## Proteins co-purifying with FLAG-tagged RPA2 from etoposide-treated human MDA-MB-231 cells

RPA2 is the middle subunit of replication protein A, the heterotrimeric single-stranded DNA binding complex (RPA1, RPA2, RPA3) that coats exposed single strands during replication and repair. FLAG-tagged RPA2 was expressed in MDA-MB-231 breast cancer cells treated with etoposide, a topoisomerase II poison that produces double-strand breaks, and pulled down with anti-FLAG beads. Control anti-FLAG pull-downs from treated cells without a tagged bait served as the comparison.

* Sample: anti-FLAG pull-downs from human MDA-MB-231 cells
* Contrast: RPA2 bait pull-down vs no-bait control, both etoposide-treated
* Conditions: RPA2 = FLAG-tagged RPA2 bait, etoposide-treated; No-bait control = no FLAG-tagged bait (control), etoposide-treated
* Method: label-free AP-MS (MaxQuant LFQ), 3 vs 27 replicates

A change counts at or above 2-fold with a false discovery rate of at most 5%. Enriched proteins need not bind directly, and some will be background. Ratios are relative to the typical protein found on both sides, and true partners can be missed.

Of 632 proteins compared, 3 were enriched.

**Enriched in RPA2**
gene,accession,description,fold
RPA2,P15927,Replication protein A 32 kDa subunit,6300-fold
RPA3,P35244,Replication protein A 14 kDa subunit,4500-fold
RPA1,P27694,Replication protein A 70 kDa DNA-binding subunit,2500-fold

The two other subunits of the RPA heterotrimer co-purify strongly, though somewhat less than the bait.